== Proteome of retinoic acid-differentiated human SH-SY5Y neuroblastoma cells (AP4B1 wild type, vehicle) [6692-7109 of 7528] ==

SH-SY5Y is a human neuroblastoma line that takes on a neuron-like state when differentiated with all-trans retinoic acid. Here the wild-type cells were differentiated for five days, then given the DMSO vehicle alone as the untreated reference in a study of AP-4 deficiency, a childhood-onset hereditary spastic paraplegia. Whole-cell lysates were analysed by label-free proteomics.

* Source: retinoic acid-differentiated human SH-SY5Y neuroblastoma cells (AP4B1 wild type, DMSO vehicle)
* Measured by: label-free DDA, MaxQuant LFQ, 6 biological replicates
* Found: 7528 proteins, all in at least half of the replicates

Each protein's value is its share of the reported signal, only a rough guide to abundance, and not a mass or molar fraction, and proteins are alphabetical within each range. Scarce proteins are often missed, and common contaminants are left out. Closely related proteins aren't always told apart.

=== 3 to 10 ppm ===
* ACADS Short-chain specific acyl-CoA dehydrogenase, mitochondrial [P16219]
* ACAP3 Arf-GAP with coiled-coil, ANK repeat and PH domain-containing protein 3 [Q96P50]
* ACHE Acetylcholinesterase [P22303]
* ACP6 Lysophosphatidic acid phosphatase type 6 [Q9NPH0]
* ACTMAP Actin maturation protease [Q5BKX5]
* ACTR5 Actin-related protein 5 [Q9H9F9]
* ADAM9 Disintegrin and metalloproteinase domain-containing protein 9 [Q13443]
* ADAMTS7 A disintegrin and metalloproteinase with thrombospondin motifs 7 [Q9UKP4]
* ADGRG2 Adhesion G-protein coupled receptor G2 [Q8IZP9]
* ADNP2 Activity-dependent neuroprotector homeobox protein 2 [Q6IQ32]
* ADSS1 Adenylosuccinate synthetase isozyme 1 [Q8N142]
* ALDH1L1 Cytosolic 10-formyltetrahydrofolate dehydrogenase [O75891]
* ALG12 Dol-P-Man:Man(7)GlcNAc(2)-PP-Dol alpha-1,6-mannosyltransferase [Q9BV10]
* ANAPC11 Anaphase-promoting complex subunit 11 [Q9NYG5]
* ANKRD13D Ankyrin repeat domain-containing protein 13D [Q6ZTN6]
* ANKRD52 Serine/threonine-protein phosphatase 6 regulatory ankyrin repeat subunit C [Q8NB46]
* AOX1 Aldehyde oxidase [Q06278]
* AP3S2 AP-3 complex subunit sigma-2 [P59780]
* AP4M1 AP-4 complex subunit mu-1 [O00189]
* AP5Z1 AP-5 complex subunit zeta-1 [O43299]
* APBA3 Amyloid-beta A4 precursor protein-binding family A member 3 [O96018]
* APH1A Gamma-secretase subunit APH-1A [Q96BI3]
* APLF Aprataxin and PNK-like factor [Q8IW19]
* ARG2 Arginase-2, mitochondrial [P78540]
* ARHGEF10L Rho guanine nucleotide exchange factor 10-like protein [Q9HCE6]
* ARID3A AT-rich interactive domain-containing protein 3A [Q99856]
* ARL5A ADP-ribosylation factor-like protein 5A [Q9Y689]
* ASB6 Ankyrin repeat and SOCS box protein 6 [Q9NWX5]
* ATG9A Autophagy-related protein 9A [Q7Z3C6]
* ATN1 Atrophin-1 [P54259]
* ATP11B Phospholipid-transporting ATPase IF [Q9Y2G3]
* ATP13A3 Polyamine-transporting ATPase 13A3 [Q9H7F0]
* ATP9B Probable phospholipid-transporting ATPase IIB [O43861]
* ATXN7L3 Ataxin-7-like protein 3 [Q14CW9]
* B4GALT3 Beta-1,4-galactosyltransferase 3 [O60512]
* BAK1 Bcl-2 homologous antagonist/killer [Q16611]
* BAP1 Ubiquitin carboxyl-terminal hydrolase BAP1 [Q92560]
* BBS7 BBSome complex member BBS7 [Q8IWZ6]
* BCL2 Apoptosis regulator Bcl-2 [P10415]
* BICRA BRD4-interacting chromatin-remodeling complex-associated protein [Q9NZM4]
* BLOC1S5 Biogenesis of lysosome-related organelles complex 1 subunit 5 [Q8TDH9]
* BRCA1 Breast cancer type 1 susceptibility protein [P38398]
* BRMS1 Breast cancer metastasis-suppressor 1 [Q9HCU9]
* C16orf87 UPF0547 protein C16orf87 [Q6PH81]
* C1GALT1 Glycoprotein-N-acetylgalactosamine 3-beta-galactosyltransferase 1 [Q9NS00]
* C2CD2L Phospholipid transfer protein C2CD2L [O14523]
* C2CD4C C2 calcium-dependent domain-containing protein 4C [Q8TF44]
* C2orf72 Uncharacterized protein C2orf72 [A6NCS6]
* CACNB1 Voltage-dependent L-type calcium channel subunit beta-1 [Q02641]
* CAMKV CaM kinase-like vesicle-associated protein [Q8NCB2]
* CARTPT Cocaine- and amphetamine-regulated transcript protein [Q16568]
* CBLB E3 ubiquitin-protein ligase CBL-B [Q13191]
* CBX4 E3 SUMO-protein ligase CBX4 [O00257]
* CCDC28B Coiled-coil domain-containing protein 28B [Q9BUN5]
* CCDC59 Thyroid transcription factor 1-associated protein 26 [Q9P031]
* CCSAP Centriole, cilia and spindle-associated protein [Q6IQ19]
* CDC20 Cell division cycle protein 20 homolog [Q12834]
* CDK19 Cyclin-dependent kinase 19 [Q9BWU1]
* CDKN2A/CDKN2B Cyclin-dependent kinase inhibitor 2A [P42771]
* CENPL Centromere protein L [Q8N0S6]
* CENPM Centromere protein M [Q9NSP4]
* CENPN Centromere protein N [Q96H22]
* CENPO Centromere protein O [Q9BU64]
* CENPQ Centromere protein Q [Q7L2Z9]
* CEP131 Centrosomal protein of 131 kDa [Q9UPN4]
* CEP135 Centrosomal protein of 135 kDa [Q66GS9]
* CHD6 Chromodomain-helicase-DNA-binding protein 6 [Q8TD26]
* CHDH Choline dehydrogenase, mitochondrial [Q8NE62]
* CHFR E3 ubiquitin-protein ligase CHFR [Q96EP1]
* CHST12 Carbohydrate sulfotransferase 12 [Q9NRB3]
* CHSY1 Chondroitin sulfate synthase 1 [Q86X52]
* CIAO2A Cytosolic iron-sulfur assembly component 2A [Q9H5X1]
* CIR1 Corepressor interacting with RBPJ 1 [Q86X95]
* CLN3 Battenin [Q13286]
* CLSPN Claspin [Q9HAW4]
* CLSTN3 Calsyntenin-3 [Q9BQT9]
* CLVS1 Clavesin-1 [Q8IUQ0]
* CNTN4 Contactin-4 [Q8IWV2]
* COL3A1 Collagen alpha-1(III) chain [P02461]
* CORO2B Coronin-2B [Q9UQ03]
* COX11 Cytochrome c oxidase assembly protein COX11, mitochondrial [Q9Y6N1]
* CREB5 Cyclic AMP-responsive element-binding protein 5 [Q02930]
* CSNK1G3 Casein kinase I isoform gamma-3 [Q9Y6M4]
* CTBS Di-N-acetylchitobiase [Q01459]
* CTDNEP1 CTD nuclear envelope phosphatase 1 [O95476]
* CTNNBIP1 Beta-catenin-interacting protein 1 [Q9NSA3]
* CTSH Pro-cathepsin H [P09668]
* CTU2 Cytoplasmic tRNA 2-thiolation protein 2 [Q2VPK5]
* CXXC5 CXXC-type zinc finger protein 5 [Q7LFL8]
* CYP2U1 Cytochrome P450 2U1 [Q7Z449]
* DAB2IP Disabled homolog 2-interacting protein [Q5VWQ8]
* DCAF10 DDB1- and CUL4-associated factor 10 [Q5QP82]
* DCAF11 DDB1- and CUL4-associated factor 11 [Q8TEB1]
* DEF6 Differentially expressed in FDCP 6 homolog [Q9H4E7]
* DGKH Diacylglycerol kinase eta [Q86XP1]
* DGKI Diacylglycerol kinase iota [O75912]
* DHX34 Probable ATP-dependent RNA helicase DHX34 [Q14147]
* DMXL1 DmX-like protein 1 [Q9Y485]
* DNAJC25 DnaJ homolog subfamily C member 25 [Q9H1X3]
* DROSHA Ribonuclease 3 [Q9NRR4]
* DTX2 Probable E3 ubiquitin-protein ligase DTX2 [Q86UW9]
* DYNC2I1 Cytoplasmic dynein 2 intermediate chain 1 [Q8WVS4]
* DYNC2I2 Cytoplasmic dynein 2 intermediate chain 2 [Q96EX3]
* DYNLT2B Dynein light chain Tctex-type protein 2B [Q8WW35]
* EAF1 ELL-associated factor 1 [Q96JC9]
* EFHD1 EF-hand domain-containing protein D1 [Q9BUP0]
* EFNA5 Ephrin-A5 [P52803]
* EFR3B Protein EFR3 homolog B [Q9Y2G0]
* ELF1 ETS-related transcription factor Elf-1 [P32519]
* ELOVL6 Very long chain fatty acid elongase 6 [Q9H5J4]
* EML5 Echinoderm microtubule-associated protein-like 5 [Q05BV3]
* ENTPD5 Nucleoside diphosphate phosphatase ENTPD5 [O75356]
* EP300 Histone acetyltransferase p300 [Q09472]
* EPDR1 Mammalian ependymin-related protein 1 [Q9UM22]
* ESCO2 N-acetyltransferase ESCO2 [Q56NI9]
* ESRRG Estrogen-related receptor gamma [P62508]
* ETNK2 Ethanolamine kinase 2 [Q9NVF9]
* ETV6 Transcription factor ETV6 [P41212]
* EVI5 Ecotropic viral integration site 5 protein homolog [O60447]
* EXO1 Exonuclease 1 [Q9UQ84]
* FAM185A Protein FAM185A [Q8N0U4]
* FAM200C Protein FAM200C [Q8IZ13]
* FAM53C Protein FAM53C [Q9NYF3]
* FAM83D Protein FAM83D [Q9H4H8]
* FAM98C Protein FAM98C [Q17RN3]
* FBXL6 F-box/LRR-repeat protein 6 [Q8N531]
* FBXO11 F-box only protein 11 [Q86XK2]
* FBXO45 F-box/SPRY domain-containing protein 1 [P0C2W1]
* FCHSD1 F-BAR and double SH3 domains protein 1 [Q86WN1]
* FGF2 Fibroblast growth factor 2 [P09038]
* FGFR1OP2 FGFR1 oncogene partner 2 [Q9NVK5]
* FHIT Bis(5'-adenosyl)-triphosphatase [P49789]
* FHOD3 FH1/FH2 domain-containing protein 3 [Q2V2M9]
* FITM2 Acyl-coenzyme A diphosphatase FITM2 [Q8N6M3]
* FIZ1 Flt3-interacting zinc finger protein 1 [Q96SL8]
* FKBP14 Peptidyl-prolyl cis-trans isomerase FKBP14 [Q9NWM8]
* FOXI2/FOXI1/FOXI3 Forkhead box protein I2 [Q6ZQN5]
* FOXP4 Forkhead box protein P4 [Q8IVH2]
* FOXR2 Forkhead box protein R2 [Q6PJQ5]
* FOXRED2 FAD-dependent oxidoreductase domain-containing protein 2 [Q8IWF2]
* FSAF1 40S small subunit processome assembly factor 1 [Q8NDD1]
* GALK2 N-acetylgalactosamine kinase [Q01415]
* GANC Neutral alpha-glucosidase C [Q8TET4]
* GAS6 Growth arrest-specific protein 6 [Q14393]
* GATA3 Trans-acting T-cell-specific transcription factor GATA-3 [P23771]
* GDF10 Growth/differentiation factor 10 [P55107]
* GORASP1 Golgi reassembly-stacking protein 1 [Q9BQQ3]
* GPAM Glycerol-3-phosphate acyltransferase 1, mitochondrial [Q9HCL2]
* GPBP1 Vasculin [Q86WP2]
* GPN3 GPN-loop GTPase 3 [Q9UHW5]
* GPR155 Lysosomal cholesterol signaling protein [Q7Z3F1]
* GPRASP1 G-protein coupled receptor-associated sorting protein 1 [Q5JY77]
* GRK6 G protein-coupled receptor kinase 6 [P43250]
* GSE1 Genetic suppressor element 1 [Q14687]
* GTF2IRD1 General transcription factor II-I repeat domain-containing protein 1 [Q9UHL9]
* GTPBP8 GTP-binding protein 8 [Q8N3Z3]
* GTSE1 G2 and S phase-expressed protein 1 [Q9NYZ3]
* GUF1 Translation factor GUF1, mitochondrial [Q8N442]
* GUSB Beta-glucuronidase [P08236]
* HABP4 Intracellular hyaluronan-binding protein 4 [Q5JVS0]
* HECW2 E3 ubiquitin-protein ligase HECW2 [Q9P2P5]
* HELZ2 3'-5' exoribonuclease HELZ2 [Q9BYK8]
* HSPA1L Heat shock 70 kDa protein 1-like [P34931]
* IFRD1 Interferon-related developmental regulator 1 [O00458]
* IKBKB Inhibitor of nuclear factor kappa-B kinase subunit beta [O14920]
* ING2 Inhibitor of growth protein 2 [Q9H160]
* ING5 Inhibitor of growth protein 5 [Q8WYH8]
* INHBA Inhibin beta A chain [P08476]
* IRAK4 Interleukin-1 receptor-associated kinase 4 [Q9NWZ3]
* IRF2 Interferon regulatory factor 2 [P14316]
* JMY Junction-mediating and -regulatory protein [Q8N9B5]
* JOSD2 Josephin-2 [Q8TAC2]
* JRKL Jerky protein homolog-like [Q9Y4A0]
* KANSL2 KAT8 regulatory NSL complex subunit 2 [Q9H9L4]
* KAT6A Histone acetyltransferase KAT6A [Q92794]
* KCNAB2 Voltage-gated potassium channel subunit beta-2 [Q13303]
* KCTD17 BTB/POZ domain-containing protein KCTD17 [Q8N5Z5]
* KCTD21 BTB/POZ domain-containing protein KCTD21 [Q4G0X4]
* KCTD3 BTB/POZ domain-containing protein KCTD3 [Q9Y597]
* KCTD9 BTB/POZ domain-containing protein KCTD9 [Q7L273]
* KDM5A Lysine-specific demethylase 5A [P29375]
* KIF7 Kinesin-like protein KIF7 [Q2M1P5]
* KLHDC2 Kelch domain-containing protein 2 [Q9Y2U9]
* KLHL26 Kelch-like protein 26 [Q53HC5]
* KMT2D Histone-lysine N-methyltransferase 2D [O14686]
* KPTN KICSTOR complex protein kaptin [Q9Y664]
* LARP1B La-related protein 1B [Q659C4]
* LETMD1 LETM1 domain-containing protein 1 [Q6P1Q0]
* LIAT1 Protein LIAT1 [Q6ZQX7]
* LIMK2 LIM domain kinase 2 [P53671]
* LIN28B Protein lin-28 homolog B [Q6ZN17]
* LIN7B Protein lin-7 homolog B [Q9HAP6]
* LIPT1 Lipoyl amidotransferase LIPT1, mitochondrial [Q9Y234]
* LRIG2 Leucine-rich repeats and immunoglobulin-like domains protein 2 [O94898]
* LTBP3 Latent-transforming growth factor beta-binding protein 3 [Q9NS15]
* LZTR1 Leucine-zipper-like transcriptional regulator 1 [Q8N653]
* LZTS2 Leucine zipper putative tumor suppressor 2 [Q9BRK4]
* MACIR Macrophage immunometabolism regulator [Q96GV9]
* MAML3 Mastermind-like protein 3 [Q96JK9]
* MAN2B2 Epididymis-specific alpha-mannosidase [Q9Y2E5]
* MAP2K5 Dual specificity mitogen-activated protein kinase kinase 5 [Q13163]
* MAP3K2 Mitogen-activated protein kinase kinase kinase 2 [Q9Y2U5]
* MARF1 Meiosis regulator and mRNA stability factor 1 [Q9Y4F3]
* MB21D2 Nucleotidyltransferase MB21D2 [Q8IYB1]
* MBIP MAP3K12-binding inhibitory protein 1 [Q9NS73]
* MCAM Cell surface glycoprotein MUC18 [P43121]
* MEF2A Myocyte-specific enhancer factor 2A [Q02078]
* METTL21A Protein N-lysine methyltransferase METTL21A [Q8WXB1]
* MIER3 Mesoderm induction early response protein 3 [Q7Z3K6]
* MIGA1 Mitoguardin 1 [Q8NAN2]
* MLX Max-like protein X [Q9UH92]
* MMAA Methylmalonic aciduria type A protein, mitochondrial [Q8IVH4]
* MMADHC Cobalamin trafficking protein CblD [Q9H3L0]
* MMS22L Protein MMS22-like [Q6ZRQ5]
* MOB1B MOB kinase activator 1B [Q7L9L4]
* MON1B Vacuolar fusion protein MON1 homolog B [Q7L1V2]
* MROH1 Maestro heat-like repeat-containing protein family member 1 [Q8NDA8]
* MSL2 E3 ubiquitin-protein ligase MSL2 [Q9HCI7]
* MTHFS 5-formyltetrahydrofolate cyclo-ligase [P49914]
* MTMR12 Myotubularin-related protein 12 [Q9C0I1]
* MTMR7 Phosphatidylinositol-3-phosphate phosphatase MTMR7 [Q9Y216]
* MYO9A Unconventional myosin-IXa [B2RTY4]
* NAALAD2 N-acetylated-alpha-linked acidic dipeptidase 2 [Q9Y3Q0]
* NANP N-acylneuraminate-9-phosphatase [Q8TBE9]
* NDRG1 Protein NDRG1 [Q92597]
* NDST1 Bifunctional heparan sulfate N-deacetylase/N-sulfotransferase 1 [P52848]
* NEU1 Sialidase-1 [Q99519]
* NFATC2IP NFATC2-interacting protein [Q8NCF5]
* NLGN1 Neuroligin-1 [Q8N2Q7]
* NMRAL1 NmrA-like family domain-containing protein 1 [Q9HBL8]
* NSMAF Protein FAN [Q92636]
* NSUN6 tRNA (cytosine(72)-C(5))-methyltransferase NSUN6 [Q8TEA1]
* NT5DC3 5'-nucleotidase domain-containing protein 3 [Q86UY8]
* NUP42 Nucleoporin NUP42 [O15504]
* NXT1 NTF2-related export protein 1 [Q9UKK6]
* OBI1 ORC ubiquitin ligase 1 [Q5W0B1]
* ODF2 Outer dense fiber protein 2 [Q5BJF6]
* OPHN1 Oligophrenin-1 [O60890]
* OSBPL7 Oxysterol-binding protein-related protein 7 [Q9BZF2]
* PAGR1 PAXIP1-associated glutamate-rich protein 1 [Q9BTK6]
* PALS1 Protein PALS1 [Q8N3R9]
* PANK3 Pantothenate kinase 3 [Q9H999]
* PARD6B Partitioning defective 6 homolog beta [Q9BYG5]
* PARL Presenilin-associated rhomboid-like protein, mitochondrial [Q9H300]
* PAXIP1 PAX-interacting protein 1 [Q6ZW49]
* PCDH1 Protocadherin-1 [Q08174]
* PCDHGA10 Protocadherin gamma-A10 [Q9Y5H3]
* PCDHGA7 Protocadherin gamma-A7 [Q9Y5G6]
* PDF Peptide deformylase, mitochondrial [Q9HBH1]
* PEAK1 Inactive tyrosine-protein kinase PEAK1 [Q9H792]
* PECR Peroxisomal trans-2-enoyl-CoA reductase [Q9BY49]
* PEX13 Peroxisomal membrane protein PEX13 [Q92968]
* PEX3 Peroxisomal biogenesis factor 3 [P56589]
* PGAM2 Phosphoglycerate mutase 2 [P15259]
* PHACTR2 Phosphatase and actin regulator 2 [O75167]
* PHETA1 Sesquipedalian-1 [Q8N4B1]
* PHLDA3 Pleckstrin homology-like domain family A member 3 [Q9Y5J5]
* PIGA Phosphatidylinositol N-acetylglucosaminyltransferase subunit A [P37287]
* PIGM GPI alpha-1,4-mannosyltransferase I, catalytic subunit [Q9H3S5]
* PINX1 PIN2/TERF1-interacting telomerase inhibitor 1 [Q96BK5]
* PITPNM1 Membrane-associated phosphatidylinositol transfer protein 1 [O00562]
* PKD2 Polycystin-2 [Q13563]
* PKP4 Plakophilin-4 [Q99569]
* PLEKHJ1 Pleckstrin homology domain-containing family J member 1 [Q9NW61]
* PLEKHO1 Pleckstrin homology domain-containing family O member 1 [Q53GL0]
* PLPP2 Phospholipid phosphatase 2 [O43688]
* PLXNA2 Plexin-A2 [O75051]
* PNMA8A Paraneoplastic antigen-like protein 8A [Q86V59]
* POLK DNA polymerase kappa [Q9UBT6]
* POLR3K DNA-directed RNA polymerase III subunit RPC10 [Q9Y2Y1]
* PPP1R37 Protein phosphatase 1 regulatory subunit 37 [O75864]
* PPP2R3B Serine/threonine-protein phosphatase 2A regulatory subunit B'' subunit beta [Q9Y5P8]
* PROSER1 Proline and serine-rich protein 1 [Q86XN7]
* PRRT1 Proline-rich transmembrane protein 1 [Q99946]
* PRRX2 Paired mesoderm homeobox protein 2 [Q99811]
* PTOV1 Prostate tumor-overexpressed gene 1 protein [Q86YD1]
* PTPRA Receptor-type tyrosine-protein phosphatase alpha [P18433]
* PTPRF Receptor-type tyrosine-protein phosphatase F [P10586]
* PTRH1 Peptidyl-tRNA hydrolase [Q86Y79]
* PXN Paxillin [P49023]
* R3HCC1 R3H and coiled-coil domain-containing protein 1 [Q9Y3T6]
* R3HDM4 R3H domain-containing protein 4 [Q96D70]
* RAB3IL1 Guanine nucleotide exchange factor for Rab-3A [Q8TBN0]
* RAB9B Ras-related protein Rab-9B [Q9NP90]
* RAD51C DNA repair protein RAD51 homolog 3 [O43502]
* RANGRF Ran guanine nucleotide release factor [Q9HD47]
* RBIS Ribosomal biogenesis factor [Q8N0T1]
* RBMS2 RNA-binding motif, single-stranded-interacting protein 2 [Q15434]
* RBPMS RNA-binding protein with multiple splicing [Q93062]
* RCBTB1 RCC1 and BTB domain-containing protein 1 [Q8NDN9]
* RCBTB2 RCC1 and BTB domain-containing protein 2 [O95199]
* RCCD1 RCC1 domain-containing protein 1 [A6NED2]
* RDH10 Retinol dehydrogenase 10 [Q8IZV5]
* RECK Reversion-inducing cysteine-rich protein with Kazal motifs [O95980]
* RIMS2 Regulating synaptic membrane exocytosis protein 2 [Q9UQ26]
* RNF11 RING finger protein 11 [Q9Y3C5]
* RNF13 E3 ubiquitin-protein ligase RNF13 [O43567]
* RNF139 E3 ubiquitin-protein ligase RNF139 [Q8WU17]
* RNF181 E3 ubiquitin-protein ligase RNF181 [Q9P0P0]
* ROBO1 Roundabout homolog 1 [Q9Y6N7]
* RPS6KA2 Ribosomal protein S6 kinase alpha-2 [Q15349]
* RPS6KA5 Ribosomal protein S6 kinase alpha-5 [O75582]
* RPS6KC1 Ribosomal protein S6 kinase delta-1 [Q96S38]
* RRAGD Ras-related GTP-binding protein D [Q9NQL2]
* RRN3 RNA polymerase I-specific transcription initiation factor RRN3 [Q9NYV6]
* RUNDC3B RUN domain-containing protein 3B [Q96NL0]
* RUSC1 AP-4 complex accessory subunit RUSC1 [Q9BVN2]
* SCAND1 SCAN domain-containing protein 1 [P57086]
* SDSL Serine dehydratase-like [Q96GA7]
* SENP5 Sentrin-specific protease 5 [Q96HI0]
* SENP6 Sentrin-specific protease 6 [Q9GZR1]
* SENP8 Sentrin-specific protease 8 [Q96LD8]
* SEPSECS O-phosphoseryl-tRNA(Sec) selenium transferase [Q9HD40]
* SERPINB8 Serpin B8 [P50452]
* SEZ6 Seizure protein 6 homolog [Q53EL9]
* SFXN2 Sideroflexin-2 [Q96NB2]
* SLC10A4 Sodium/bile acid cotransporter 4 [Q96EP9]
* SLC25A14 Brain mitochondrial carrier protein 1 [O95258]
* SLC25A19 Mitochondrial thiamine pyrophosphate carrier [Q9HC21]
* SLC26A2 Sulfate transporter [P50443]
* SLC38A2 Sodium-coupled neutral amino acid symporter 2 [Q96QD8]
* SLC39A3 Zinc transporter ZIP3 [Q9BRY0]
* SLC4A2 Anion exchange protein 2 [P04920]
* SLC66A2 Solute carrier family 66 member 2 [Q8N2U9]
* SLC67A1 Solute carrier family 67 member A1 [Q96BI1]
* SLC9A6 Sodium/hydrogen exchanger 6 [Q92581]
* SMIM1 Small integral membrane protein 1 [B2RUZ4]
* SMPD2 Sphingomyelin phosphodiesterase 2 [O60906]
* SMYD4 Protein-lysine N-methyltransferase SMYD4 [Q8IYR2]
* SNAP47 Synaptosomal-associated protein 47 [Q5SQN1]
* SNX33 Sorting nexin-33 [Q8WV41]
* SORBS1 Sorbin and SH3 domain-containing protein 1 [Q9BX66]
* SPDL1 Protein Spindly [Q96EA4]
* SPIN2B/SPIN2A Spindlin-2B [Q9BPZ2]
* SPOCK1 Testican-1 [Q08629]
* SPRED2 Sprouty-related, EVH1 domain-containing protein 2 [Q7Z698]
* SRRM3 Serine/arginine repetitive matrix protein 3 [A6NNA2]
* STARD7 StAR-related lipid transfer protein 7, mitochondrial [Q9NQZ5]
* STK17A Serine/threonine-protein kinase 17A [Q9UEE5]
* STK25 Serine/threonine-protein kinase 25 [O00506]
* STK3 Serine/threonine-protein kinase 3 [Q13188]
* STMN4 Stathmin-4 [Q9H169]
* STXBP5L Syntaxin-binding protein 5-like [Q9Y2K9]
* SUPT20H Transcription factor SPT20 homolog [Q8NEM7]
* SUV39H2 Histone-lysine N-methyltransferase SUV39H2 [Q9H5I1]
* SYT4 Synaptotagmin-4 [Q9H2B2]
* SYTL4 Synaptotagmin-like protein 4 [Q96C24]
* TADA2B Transcriptional adapter 2-beta [Q86TJ2]
* TAF3 Transcription initiation factor TFIID subunit 3 [Q5VWG9]
* TATDN3 Deoxyribonuclease TATDN3 [Q17R31]
* TBC1D2B TBC1 domain family member 2B [Q9UPU7]
* TCEAL3/TCEAL6 Transcription elongation factor A protein-like 3 [Q969E4]
* TEPSIN AP-4 complex accessory subunit Tepsin [Q96N21]
* TEX30 Testis-expressed protein 30 [Q5JUR7]
* TGFB1I1 Transforming growth factor beta-1-induced transcript 1 protein [O43294]
* THBS3 Thrombospondin-3 [P49746]
* THEM4 Acyl-coenzyme A thioesterase THEM4 [Q5T1C6]
* THUMPD2 U6 snRNA (guanine-N(2))-methyltransferase THUMPD2 [Q9BTF0]
* TINF2 TERF1-interacting nuclear factor 2 [Q9BSI4]
* TMEM208 Transmembrane protein 208 [Q9BTX3]
* TMEM38B Trimeric intracellular cation channel type B [Q9NVV0]
* TMEM41A Transmembrane protein 41A [Q96HV5]
* TNRC6A Trinucleotide repeat-containing gene 6A protein [Q8NDV7]
* TPGS1 Tubulin polyglutamylase complex subunit 1 [Q6ZTW0]
* TPGS2 Tubulin polyglutamylase complex subunit 2 [Q68CL5]
* TRADD Tumor necrosis factor receptor type 1-associated DEATH domain protein [Q15628]
* TRAF3 TNF receptor-associated factor 3 [Q13114]
* TRAF7 E3 ubiquitin-protein ligase TRAF7 [Q6Q0C0]
* TRAK1 Trafficking kinesin-binding protein 1 [Q9UPV9]
* TRAPPC14 Trafficking protein particle complex subunit 14 [Q8WVR3]
* TRAPPC6A Trafficking protein particle complex subunit 6A [O75865]
* TRIL TLR4 interactor with leucine rich repeats [Q7L0X0]
* TRIM41 E3 ubiquitin-protein ligase TRIM41 [Q8WV44]
* TTC39A Tetratricopeptide repeat protein 39A [Q5SRH9]
* TTC39C Tetratricopeptide repeat protein 39C [Q8N584]
* TTF2 Transcription termination factor 2 [Q9UNY4]
* TTPAL Alpha-tocopherol transfer protein-like [Q9BTX7]
* UBAP1 Ubiquitin-associated protein 1 [Q9NZ09]
* USP32 Ubiquitin carboxyl-terminal hydrolase 32 [Q8NFA0]
* USP33 Ubiquitin carboxyl-terminal hydrolase 33 [Q8TEY7]
* USP36 Ubiquitin carboxyl-terminal hydrolase 36 [Q9P275]
* USP40 Ubiquitin carboxyl-terminal hydrolase 40 [Q9NVE5]
* VASN Vasorin [Q6EMK4]
* VSNL1 Visinin-like protein 1 [P62760]
* WDR73 Integrator complex assembly factor WDR73 [Q6P4I2]
* WDR81 WD repeat-containing protein 81 [Q562E7]
* WLS Protein wntless homolog [Q5T9L3]
* WWP2 NEDD4-like E3 ubiquitin-protein ligase WWP2 [O00308]
* XRCC3 DNA repair protein XRCC3 [O43542]
* YIPF1 Protein YIPF1 [Q9Y548]
* ZBTB11 Zinc finger and BTB domain-containing protein 11 [O95625]
* ZBTB18 Zinc finger and BTB domain-containing protein 18 [Q99592]
* ZBTB33 Transcriptional regulator Kaiso [Q86T24]
* ZBTB9 Zinc finger and BTB domain-containing protein 9 [Q96C00]
* ZCCHC14 Zinc finger CCHC domain-containing protein 14 [Q8WYQ9]
* ZCCHC9 Zinc finger CCHC domain-containing protein 9 [Q8N567]
* ZEB2 Zinc finger E-box-binding homeobox 2 [O60315]
* ZFC3H1 Zinc finger C3H1 domain-containing protein [O60293]
* ZFHX2 Zinc finger homeobox protein 2 [Q9C0A1]
* ZFP64 Zinc finger protein 64 [Q9NTW7]
* ZFP90 Zinc finger protein 90 homolog [Q8TF47]
* ZFTA Zinc finger translocation-associated protein [C9JLR9]
* ZFYVE26 Zinc finger FYVE domain-containing protein 26 [Q68DK2]
* ZFYVE9 Zinc finger FYVE domain-containing protein 9 [O95405]
* ZMYM1 Zinc finger MYM-type protein 1 [Q5SVZ6]
* ZNF121 Zinc finger protein 121 [P58317]
* ZNF131 Zinc finger protein 131 [P52739]
* ZNF195 Zinc finger protein 195 [O14628]
* ZNF286B Putative zinc finger protein 286B [P0CG31]
* ZNF516 Zinc finger protein 516 [Q92618]
* ZNF536 Zinc finger protein 536 [O15090]
* ZNF655 Zinc finger protein 655 [Q8N720]
* ZNF691 Zinc finger protein 691 [Q5VV52]
* ZNF711 Zinc finger protein 711 [Q9Y462]
* ZNF8 Zinc finger protein 8 [P17098]
* ZNF853 Zinc finger protein 853 [P0CG23]
* ZNHIT1 Zinc finger HIT domain-containing protein 1 [O43257]
* ZSCAN21 Zinc finger and SCAN domain-containing protein 21 [Q9Y5A6]